== Cbarp – Voltage-dependent calcium channel beta subunit-associated regulatory protein, Mus musculus ==

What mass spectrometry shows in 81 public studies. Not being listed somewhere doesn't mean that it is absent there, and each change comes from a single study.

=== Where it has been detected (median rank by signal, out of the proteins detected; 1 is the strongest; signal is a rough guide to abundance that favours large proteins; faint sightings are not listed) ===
thalamus | no. 1700 of 8800 (1 study)
primary neurons | no. 1800 of 9200 (1 study)
cultured hippocampal neurons | no. 1300 of 4400 (1 study)
hypothalamus | no. 2100 of 6300 (5 studies, 1500 to 2800)
striatum | no. 2300 of 7200 (4 studies, 2200 to 2700)
nucleus accumbens | no. 1100 of 1600 (1 study)
frontal cortex | no. 2600 of 5400 (2 studies, 2300 to 2800)
cerebral cortex | no. 2900 of 6500 (8 studies, middle half 2800 to 3200)
cortex | no. 3100 of 6700 (1 study)
brain | no. 3100 of 6000 (22 studies, middle half 2800 to 3500)
dentate gyrus | no. 2800 of 4700 (1 study)
prefrontal cortex | no. 3400 of 6200 (3 studies, 3300 to 3900)
hippocampus | no. 3200 of 5400 (20 studies, middle half 2800 to 3700)
cortical neurons | no. 4000 of 6900 (3 studies, 3900 to 4200)
cerebellum | no. 4000 of 6800 (2 studies, 3900 to 4100)
hippocampal neurons | no. 4300 of 7300 (2 studies, 4200 to 4300)
retina | no. 4600 of 7700 (1 study)

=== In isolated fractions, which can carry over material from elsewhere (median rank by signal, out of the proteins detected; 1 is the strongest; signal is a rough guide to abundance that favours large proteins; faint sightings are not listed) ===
brain, membranes | no. 1100 of 4300 (2 studies, 1000 to 1100)
striatum, synaptosomes | no. 2100 of 7800 (1 study)
cerebral cortex, synaptoneurosomes | no. 2600 of 8600 (1 study)

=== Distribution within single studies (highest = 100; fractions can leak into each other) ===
brain 100, liver 17, kidney 13
tectum 100, striatum 77, frontal cortex 76, hippocampus 71, down to cerebellum 35

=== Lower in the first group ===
mouse MH22a hepatoma cells; tirapazamine-resistant subline (kept in 5 µM tirapazamine) vs parental line: 1.4x (n=3)
primary hepatocytes isolated from liver of adult male C57BL/6NTac mice and 2D-cultured vs liver of adult male C57BL/6NTac mice; 24 h 2D culture of primary hepatocytes vs whole liver: quantified only in Liver (n=8)

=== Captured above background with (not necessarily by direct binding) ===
streptavidin pull-downs from brainstem of adult mice; TH-Cre;Rosa26-TurboID biotinylated-protein pull-down vs wild-type without TurboID: 2.2x (n=3)
streptavidin pull-downs from striatum of adult mice with APEX2 expressed in dopaminergic neurons; APEX2 labeling vs APEX2-negative control: quantified only in Str APEX2 (n=4)
streptavidin pull-downs from ventral midbrain of adult mice with APEX2 expressed in dopaminergic neurons; APEX2 labeling vs APEX2-negative control: quantified only in VM APEX2 (n=4)

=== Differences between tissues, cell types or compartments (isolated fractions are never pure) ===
Mus musculus; cerebellum vs frontal cortex: 2x lower (n=8)
Mus musculus; dorsal spinal cord vs dorsal root ganglia: quantified only in Spinal cord (n=6)
Mus musculus; kidney vs brain: 7.8x lower (n=2)
Mus musculus; liver vs brain: 6.1x lower (n=2)

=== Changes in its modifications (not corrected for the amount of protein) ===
S273 phosphorylation (Q66L44): hippocampus of adult male C57BL/6N mice; pilocarpine-induced status epilepticus vs mock treatment, both 4 h after, diazepam given to both: 1.4x lower (n=4)
S290 and/or S295 phosphorylation (Q66L44): mouse Ba/F3 pro-B cells expressing JAK2; EPO vs untreated, wild-type JAK2: 3.8x lower (n=4)
S290 and/or S295 phosphorylation (Q66L44): mouse Ba/F3 pro-B cells expressing JAK2; ruxolitinib and EPO vs EPO alone, wild-type JAK2: 4.6x higher (n=4)
S290 and/or S295 phosphorylation (Q66L44): mouse embryonic stem cells (E14TG2a) differentiated towards epiblast-like cells; 72 h of epiblast-like cell induction vs untreated: quantified only in 0 min (n=4)
S290+S295 phosphorylation (Q66L44): cortex of 4-6 week-old mice; TrkC D240A;D242A knock-in vs wild type: 1.5x higher (n=4)
S295 phosphorylation (Q66L44): hippocampus of adult male C57BL/6N mice; pilocarpine-induced status epilepticus vs mock treatment, both 4 h after, diazepam given to both: 1.3x lower (n=4)
S313 phosphorylation (Q66L44): hippocampus of adult male C57BL/6N mice; pilocarpine-induced status epilepticus vs mock treatment, both 4 h after, diazepam given to both: 1.7x lower (n=4)
S319 phosphorylation (Q66L44): cortex of 4-6 week-old mice; TrkC D240A;D242A knock-in vs wild type: 1.9x lower (n=4)
S319 phosphorylation (Q66L44): hippocampus of adult male C57BL/6N mice; pilocarpine-induced status epilepticus vs mock treatment, both 4 h after, diazepam given to both: 2x lower (n=4)
S463 phosphorylation (Q66L44): hippocampus of adult male C57BL/6N mice; pilocarpine-induced status epilepticus vs mock treatment, both 4 h after, diazepam given to both: 2x lower (n=4)
S463 phosphorylation (Q66L44): hippocampus of adult male C57BL/6N mice; pilocarpine-induced status epilepticus vs mock treatment, both 24 h after, diazepam given to both: 1.9x lower (n=4)
S478 phosphorylation (Q66L44): hippocampus of adult male C57BL/6N mice; pilocarpine-induced status epilepticus vs mock treatment, both 4 h after, diazepam given to both: 1.3x lower (n=4)
S478 phosphorylation (Q66L44): hippocampus of adult male C57BL/6N mice; pilocarpine-induced status epilepticus vs mock treatment, both 24 h after, diazepam given to both: 1.6x lower (n=4)
S501 phosphorylation (Q66L44): hippocampus of adult male C57BL/6N mice; pilocarpine-induced status epilepticus vs mock treatment, both 4 h after, diazepam given to both: 1.4x lower (n=4)
S520 and/or S524 phosphorylation (Q66L44): mouse 3T3-L1 adipocytes differentiated in culture; chronic insulin vs untreated, both insulin-stimulated: 1.5x higher (n=4)
S520 and/or S524 phosphorylation (Q66L44): mouse 3T3-L1 adipocytes differentiated in culture; dexamethasone vs untreated, both insulin-stimulated: 1.6x lower (n=4)
S584 phosphorylation (Q66L44): hippocampus of adult male C57BL/6N mice; pilocarpine-induced status epilepticus vs mock treatment, both 4 h after, diazepam given to both: 1.4x lower (n=4)
S584 phosphorylation (Q66L44): hippocampus of adult male C57BL/6N mice; pilocarpine-induced status epilepticus vs mock treatment, both 24 h after, diazepam given to both: 1.7x lower (n=4)
S610 phosphorylation (Q66L44): hippocampus of adult male C57BL/6N mice; pilocarpine-induced status epilepticus vs mock treatment, both 24 h after, diazepam given to both: 1.3x lower (n=4)
S692 phosphorylation (Q66L44): hippocampus of adult male C57BL/6N mice; pilocarpine-induced status epilepticus vs mock treatment, both 24 h after, diazepam given to both: 1.5x lower (n=4)
T593 phosphorylation (Q66L44): hippocampus of adult male C57BL/6N mice; pilocarpine-induced status epilepticus vs mock treatment, both 4 h after, diazepam given to both: 1.5x lower (n=4)